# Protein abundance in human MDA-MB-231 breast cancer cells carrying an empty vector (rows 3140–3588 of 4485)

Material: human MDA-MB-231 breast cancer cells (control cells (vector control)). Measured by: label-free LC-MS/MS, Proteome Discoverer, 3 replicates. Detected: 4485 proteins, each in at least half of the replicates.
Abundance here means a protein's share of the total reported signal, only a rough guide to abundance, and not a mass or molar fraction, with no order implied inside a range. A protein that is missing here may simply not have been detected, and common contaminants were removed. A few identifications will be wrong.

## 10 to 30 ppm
- AAK1
- AATF
- ABCB7
- ABLIM1
- ACAP2
- ACBD5
- ACBD6
- ACSF2
- ADD3
- ADO
- AHCYL2
- AKAP8
- ALDH3A2
- AMFR
- AP1S1
- APOE
- ARHGEF18
- ARK2N
- ARL6IP4
- ATG9A
- ATOX1
- ATP6V0A1
- ATRX
- BACC1
- BAG5
- BAIAP2L1
- BNIP1
- C19orf53
- CA13
- CAPN7
- CASP8
- CD2BP2
- CDA
- CDC16
- CDK2
- CDK5RAP3
- CETN2
- CHEK1
- CHMP4A
- CHRAC1
- CISD1
- CISD2
- CNOT9
- COG1
- COIL
- CPT2
- CRYZL1
- CST3
- CYP20A1
- DDI2
- DERA
- DHRS11
- DHX36
- DIAPH2
- DICER1
- DNAJA3
- DNTTIP2
- DUS3L
- DYNLT1
- ECT2
- EDIL3
- EIF1
- EIF2D
- ENAM
- FAHD1
- FAM120B
- FBXL18
- FECH
- FKBP15
- FNTB
- GCA
- GET4
- GFPT2
- GLYR1
- GNAI3
- GNAQ
- GPSM1
- GPX4
- GRK2
- GUSB
- HACD2
- HLA-DRA
- HLA-DRB1
- HMGCS1
- HOMER3
- IFI35
- IFIT3
- IMPDH1
- KCMF1
- KCTD10
- KCTD14
- KDM2A
- KHDC4
- KLHDC4
- LIG3
- LLGL1
- LRWD1
- LSM3
- MACROH2A1
- MAX
- MBD3
- MCCC1
- MED1
- MED15
- MED16
- MED27
- MFF
- MFN1
- MFN2
- MGAT1
- MGME1
- MIX23
- MLH1
- MPC1
- MPDZ
- MRPL21
- MT-ND4
- MTCL2
- MTMR1
- MYD88
- MYL9
- NAA30
- NAF1
- NDC1
- NDUFA8
- NDUFAF3
- NDUFB9
- NDUFS7
- NOPCHAP1
- NRBP1
- NSUN5
- NT5C3A
- NUP37
- OGFOD1
- OSBPL9
- OSGEP
- OTUD4
- P3H2
- PHGDH
- PIGK
- PIP4K2A
- PITHD1
- PNPO
- POFUT2
- PPFIA1
- PPIP5K2
- PRIM2
- PRKRA
- PRXL2A
- PTDSS1
- PTER
- PTGR2
- PWP1
- QPCTL
- RAB12
- RASA3
- RASAL2
- RASAL3
- RBM34
- RBM5
- RBMS3
- RBPJ
- RBX1
- RELL1
- RETREG3
- RHOT2
- RICTOR
- RIOX1
- RIOX2
- RNASEH2C
- RNF181
- RNF213
- RPA3
- RPAP1
- RPL22L1
- RPP30
- RPRD2
- RRAGB
- RUSF1
- SAC3D1
- SAP30
- SAP30BP
- SAR1B
- SCARB1
- SDF2L1
- SDHC
- SEPHS1
- SERPINB8
- SH2D4A
- SLC27A4
- SLC30A7
- SLC37A4
- SLC39A14
- SNX9
- SPOUT1
- SPTLC2
- STAMBPL1
- STAT6
- STEEP1
- STK39
- STX8
- SUPT4H1
- SYNE2
- SYNJ2BP
- TAF15
- TAMM41
- TANK
- TBC1D13
- TBC1D15
- TBC1D23
- TDP2
- TERF2
- TFE3
- THUMPD3
- TIGAR
- TIMM10
- TLE3
- TMA16
- TMED3
- TMEM126A
- TMEM263
- TNPO2
- TOM1L1
- TOX4
- TRAM1
- TRAPPC2L
- TRAPPC6B
- TRIM16
- TRIM24
- TRIM33
- TTC4
- UBA5
- UBE2L6
- UPF3B
- USP11
- USP8
- UTP3
- VMP1
- VPS26B
- WAPL
- WBP4
- WDR11
- WDR62
- WWP2
- XRCC4
- YIPF5
- ZC3H11A
- ZFPL1

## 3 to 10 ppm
- AAMDC
- AFAP1L2
- AGFG1
- AGPAT1
- AKAP10
- ALDOC
- APBB1IP
- ARFRP1
- ARMC10
- ASAH1
- ASL
- ATG5
- ATP2C1
- B4GALT7
- BCAT1
- BIRC5
- BLOC1S5
- BOLA2
- BPNT2
- BUB1
- C17orf75
- CAMK2G
- CBX5
- CCNA2
- CD46
- CDCA8
- CDIPT
- CEBPZOS
- CELF2
- CENPV
- CHD1L
- CHD8
- CKS2
- CLCC1
- CMAS
- CNOT7
- COMMD1
- COMMD10
- COX20
- COX7A2
- CPNE2
- CSNK1D
- CSTF2
- CTBS
- CTNNAL1
- DBT
- DDX19B
- DERPC
- DYNLL2
- EFL1
- EGLN1
- EIF1AD
- EPM2AIP1
- ERGIC1
- ERGIC2
- EXOC6
- FBXO22
- FCHO2
- FTO
- GABARAP
- GABPA
- GALNT1
- GCDH
- GEMIN2
- GHDC
- GINS4
- GLB1
- GLTP
- GNL1
- GNPAT
- GPAT3
- GTF2E2
- GUK1
- GYG1
- H3-7
- HAUS1
- HDAC3
- HERC2
- HEXA
- HMCES
- HTRA2
- HYI
- IFIT2
- INSR
- IPO8
- ISY1
- ITSN1
- KRAS
- LANCL1
- LIPA
- LLPH
- LPCAT1
- LPCAT2
- LSR
- LTV1
- LXN
- LYPLAL1
- LYRM7
- LYSMD2
- MAFF
- MAN2B1
- MASTL
- MEPCE
- MGST1
- MOCS2
- MON2
- MORC1
- MORF4L2
- MRPL18
- MRPL27
- MRPL28
- MRPL41
- MRPL49
- MRPL57
- NCAPD3
- NCK1
- NDUFA5
- NDUFB4
- NDUFB6
- NIP7
- NIT1
- NMI
- NPM3
- NRAS
- NRF1
- NRM
- NT5C3B
- NUBP2
- NUDT4
- ODR4
- OGFRL1
- OPA3
- ORC5
- OSBPL1A
- PAK1IP1
- PDF
- PDZD11
- PEX11B
- PEX3
- PM20D2
- PMF1
- POGLUT1
- POLR1F
- PPP3CB
- PRMT3
- PSAP
- PSEN1
- RAVER1
- RCOR1
- RIC8B
- RNF2
- ROR1
- SCLY
- SCO2
- SDHD
- SGPP1
- SLC12A4
- SLC38A1
- SMURF1
- SNF8
- SOWAHC
- SPDL1
- SPIN1
- SSR3
- STAG1
- SURF2
- TAB1
- TAX1BP3
- TBC1D10B
- TBP
- TCEAL1
- TERF2IP
- TFB2M
- TIMM13
- TIMM21
- TJAP1
- TK1
- TMEM106B
- TMEM167A
- TMEM70
- TNFAIP8
- TOM1L2
- TOMM22
- TOR4A
- TRIM26
- TRIOBP
- TRUB1
- TUT4
- UBAC1
- UBE2C
- UBFD1
- UBR2
- UFSP2
- URB2
- USP13
- VAMP7
- VPS18
- VPS37B
- WDR37
- ZMYM3
- ZNF22